SCO2286 (putative alkaline phosphatase) in Streptomyces coelicolor

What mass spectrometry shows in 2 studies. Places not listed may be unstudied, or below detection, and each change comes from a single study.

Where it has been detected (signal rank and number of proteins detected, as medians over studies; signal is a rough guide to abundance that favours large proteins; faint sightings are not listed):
- cultured cells: #510 of 1800 (2 studies, 430 to 580)

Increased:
- 41 h vs 29 h after inoculation (after vs before phosphate depletion), in mycelium of Streptomyces coelicolor M145 from batch fermentations: 7.7-fold (n=3)
- 65 h vs 33 h after inoculation (after vs before phosphate depletion), in mycelium of Streptomyces coelicolor M1152 from batch fermentations: quantified only in M1152 65 h (n=3)